# Neurospora crassa O-methyltransferase family 3 (NCU09674)

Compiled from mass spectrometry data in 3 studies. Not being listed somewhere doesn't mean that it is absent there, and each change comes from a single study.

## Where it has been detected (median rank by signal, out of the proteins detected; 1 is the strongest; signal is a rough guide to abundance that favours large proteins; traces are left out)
• mycelium: #740 of 3600 (1 study)
• cultured cells: #820 of 3200 (2 studies, 460 to 1200)
• conidia: #880 of 3600 (1 study)